ALDH1A2 Aldedh domain-containing protein, Canis lupus

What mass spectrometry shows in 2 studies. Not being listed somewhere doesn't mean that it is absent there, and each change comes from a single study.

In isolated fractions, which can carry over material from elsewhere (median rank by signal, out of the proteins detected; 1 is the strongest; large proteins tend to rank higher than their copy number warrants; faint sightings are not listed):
• duodenum, mucus [no. 440 of 3300 (1 study)]
• proximal colon, mucus [no. 480 of 3200 (1 study)]
• ileum, mucus [no. 510 of 3100 (1 study)]
• jejunum, mucus [no. 630 of 3500 (1 study)]
• cecum, mucus [no. 620 of 2700 (1 study)]
• distal colon, mucus [no. 870 of 3600 (1 study)]

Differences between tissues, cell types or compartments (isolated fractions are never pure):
• SEC fraction 3 vs SEC fraction 4, in pooled cerebrospinal fluid from dogs: 9.1-fold higher (n=3)